# Testican-2 (SPOCK2) in Homo sapiens [Q92563]

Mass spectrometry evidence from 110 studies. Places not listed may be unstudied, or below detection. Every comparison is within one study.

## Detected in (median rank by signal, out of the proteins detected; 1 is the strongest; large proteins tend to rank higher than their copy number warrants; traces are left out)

pheochromocytoma cells — #370 of 3600 (1 study)
aqueous humor — #190 of 740 (6 studies, 110 to 260)
PEO1 cells — #760 of 6300 (1 study)
vitreous humor — #260 of 640 (3 studies, 220 to 300)
cerebrospinal fluid — #320 of 860 (23 studies, middle half 240 to 400)
induced neurons — #1100 of 6500 (2 studies, 590 to 1600)
prostate tumor orthograft (Homo sapiens with Mus musculus) — #830 of 3000 (1 study)
low-grade serous ovarian carcinoma cell lines — #1200 of 5500 (1 study)
midbrain organoids — #1500 of 6300 (1 study)
glioblastoma primary cells — #1300 of 3200 (1 study)
urine — #1100 of 2200 (3 studies, 1000 to 1800)
CaOV3 cells — #1800 of 5000 (1 study)
CD4+ T cells — #2300 of 7700 (2 studies, 2100 to 2400)
activated CD4+ T cells — #1500 of 3400 (1 study)
OVCAR-3 cells — #2400 of 7300 (1 study)
CD4+ CAR-T cells — #2100 of 5100 (1 study)
iPSC-derived astrocytes (Homo sapiens with JC polyomavirus) — #2600 of 7600 (1 study)
Calu-3 cells (Homo sapiens with Severe acute respiratory syndrome coronavirus 2) — #2700 of 7500 (2 studies, 2600 to 2800)
iPSC-derived cortical neurons — #2100 of 4600 (1 study)
induced regulatory T cells — #1900 of 3500 (1 study)
iPSC-derived neurons — #2600 of 6600 (3 studies, 840 to 2900)
frontal cortex — #2400 of 5500 (2 studies, 2100 to 2700)
T cells — #2400 of 4400 (3 studies, 1300 to 2800)
CD4+CCR6+ T cells — #2700 of 5000 (1 study)
cerebral cortex — #3100 of 6100 (2 studies)
hippocampus — #2800 of 4800 (1 study)
kidney organoids — #2700 of 4200 (1 study)
thyroid gland — #2700 of 4000 (1 study)
memory T cells — #3300 of 5500 (1 study)
cerebral organoids — #3800 of 6800 (4 studies, 1100 to 5200)
foreskin fibroblasts — #3200 of 4800 (1 study)
prefrontal cortex — #4300 of 8500 (1 study)
iPSC-derived astrocytes — #3400 of 5200 (1 study)
granulosa cells — #3700 of 5700 (1 study)
ovarian tumor — #4800 of 8900 (1 study)
iPSC-derived midbrain dopaminergic neurons — #4300 of 6800 (2 studies)
white matter — #4500 of 6900 (1 study)
cultured cancer cells — #5000 of 8300 (1 study)
COR-L24 cells — #5100 of 8500 (1 study)
Merkel cell carcinoma xenograft tumor (Homo sapiens with Mus musculus) — #5900 of 11000 (1 study)
SK-MEL-28 cells — #7100 of 11000 (1 study)

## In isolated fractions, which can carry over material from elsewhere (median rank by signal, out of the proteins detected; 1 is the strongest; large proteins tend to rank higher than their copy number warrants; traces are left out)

HCC4006 cells, culture medium — #7 of 850 (1 study)
cerebral organoids, extracellular vesicles — #16 of 1300 (1 study)
iPSC-derived astrocytes, culture medium — #47 of 3100 (1 study)
H522 cells, culture medium — #37 of 1300 (1 study)
lung cancer cell lines, culture medium — #140 of 4100 (1 study)
colorectal cancer cell lines, culture medium — #330 of 4100 (1 study)
aqueous humor, depleted of abundant proteins — #150 of 530 (1 study)
NCI-H2081 cells, culture medium — #320 of 1400 (1 study)
urine, extracellular vesicles — #510 of 2300 (2 studies, 210 to 800)
cerebrospinal fluid, bead-enriched fraction — #420 of 1500 (1 study)
pancreatic cancer cell lines, culture medium — #930 of 4100 (1 study)
SW480 cells, culture medium — #1200 of 5100 (1 study)
HBEC34-KT cells, culture medium — #1200 of 5000 (1 study)

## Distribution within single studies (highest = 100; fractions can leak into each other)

HCC1937 cells 100, HCC1187 cells 16, HCC1569 cells 10, HCC70 cells 10, down to LCC2 cells 7
HCC1143 cells 100, HCC38 cells 46, SUM149PT cells 24, HCC1419 cells 16, down to T47D cells 14
HCC1937 cells 100, MDA-MB-231 cells 15, BT-549 cells 13, MDA-MB-468 cells 13, down to SUM185PE cells 12
COG-LL-317 cells 100, ALL-SIL cells 50, TALL-104 cells 46, CCRF-HSB-2 cells 43, down to NALM-6 cells 3
NCI-H23 cells culture medium 100, NCI-H1437 cells culture medium 7, NCI-H1975 cells culture medium 1
CaOV3 cells 100, NIH:OVCAR-3 cells 28

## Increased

3D culture vs 2D culture — human C3A hepatocellular carcinoma cells — 4.5x (n=3)
ancestral SARS-CoV-2 (7 days) vs UV-inactivated ancestral virus — human Calu-3 lung adenocarcinoma cells — 1.5x (n=3)
ancestral SARS-CoV-2 (7 days) vs not infected — human Calu-3 lung adenocarcinoma cells — 1.5x (n=3)
alpha variant SARS-CoV-2 (7 days) vs not infected — human Calu-3 lung adenocarcinoma cells — 1.9x (n=3)
day 43 vs day 0 of differentiation — human cerebral organoids derived from stem cells — 2.1x (n=4)
day 70 vs day 0 of differentiation — human cerebral organoids derived from stem cells — 2.4x (n=4)
day 120 vs day 0 of differentiation — human cerebral organoids derived from stem cells — 3.8x (n=4)
cortical organoids (BrainPhys medium) vs undifferentiated iPSCs — 10-week cortical organoids differentiated from human induced pluripotent stem cells vs human induced pluripotent stem cells (UCLiOO017-A-1 line) — quantified only in BrainPhys organoid (n=3)
10 mM FAC with copper vs untreated — human Huh7 hepatoma cells — 1.6x (n=4)
Ngn2-induced neurons (18 days) vs hiPSCs — human hiPSC-derived Ngn2-induced neurons vs human hiPSCs — 480x (n=2)
ATG12 knockout vs wild type — human H9 embryonic stem cell-derived induced neurons at day 20 of differentiation — 2x (n=4)
penta ER-phagy receptor knockout vs wild type — human H9 embryonic stem cell-derived induced neurons at day 20 of differentiation — 1.4x (n=4)
day 7 of neuronal induction vs undifferentiated iPSCs — human iPSC-derived cells carrying doxycycline-inducible NGN2, cultured feeder-free — quantified only in Day 7 neurons (n=3)
day 14 of neuronal induction vs undifferentiated iPSCs — human iPSC-derived cells carrying doxycycline-inducible NGN2, cultured feeder-free — quantified only in Day 14 neurons (n=3)
day 7 of neuronal differentiation vs undifferentiated iPSCs — human KOLF2.1J iPSCs differentiated into neurons in culture — 450x (n=5)
day 10 of neuronal differentiation vs undifferentiated iPSCs — human KOLF2.1J iPSCs differentiated into neurons in culture — 330x (n=5)
day 14 of neuronal differentiation vs undifferentiated iPSCs — human KOLF2.1J iPSCs differentiated into neurons in culture — 320x (n=5)
day 21 of neuronal differentiation vs undifferentiated iPSCs — human KOLF2.1J iPSCs differentiated into neurons in culture — 280x (n=5)
day 28 of neuronal differentiation vs undifferentiated iPSCs — human KOLF2.1J iPSCs differentiated into neurons in culture — 340x (n=5)
wheldone (1 µM, 24 h) vs DMSO — human OVCAR3 ovarian cancer cells — 2.6x (n=3)

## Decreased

EBV infection (2 days) vs uninfected — primary B cells isolated from human peripheral blood and cultured — 4.4x (n=3)
EBV infection (4 days) vs uninfected — primary B cells isolated from human peripheral blood and cultured — 3.9x (n=3)
EBV infection (7 days) vs uninfected — primary B cells isolated from human peripheral blood and cultured — 5x (n=3)
EBV infection (14 days) vs uninfected — primary B cells isolated from human peripheral blood and cultured — 8.8x (n=3)
SARS-CoV-2 infection (24 h) vs mock — human Calu-3 cells — 3.1x (n=3)
subarachnoid hemorrhage vs control — cerebrospinal fluid from human patients — 2.3x (n=4)
HSV-1 (MOI 0.1, 5 days) vs mock infection — human iPSC-derived (KOLF2.1J) neurons differentiated for 21 days — 2x (n=3)
HSV-1 (MOI 1, 5 days) vs mock infection — human iPSC-derived (KOLF2.1J) neurons differentiated for 21 days — 2.6x (n=3)
day 34 vs day 22 of differentiation — kidney organoids differentiated from human induced pluripotent stem cells — 6.1x (n=3)
lung tumor vs normal tumor-adjacent tissue — lung tissue of non-small cell lung cancer patients — 2.3x (n=25)
stimulation (anti-CD3/CD28, IL-12, IL-18, 18 h) vs IL-2 only — IL-2 expanded human MAIT cells isolated from blood and cultured — 8.9x (n=4)
PS-341 (bortezomib, 24 h) vs untreated — naive T cells from human blood, rested in culture for 24 h — 21x (n=3)
chronic vs acute stimulation at day 6 — in vitro stimulated primary human T cells — 1.8x (n=3)

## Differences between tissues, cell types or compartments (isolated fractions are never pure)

membrane/organelle fraction vs cytosol, resting cells — Homo sapiens CD4+ T cells — 2.7x higher (n=3)
extracellular vesicles vs input CSF — Homo sapiens cerebrospinal fluid — 6x lower (n=2, technical repeats)
KURAMOCHI vs CAOV3 cells — Homo sapiens — quantified only in CAOV3 (n=6)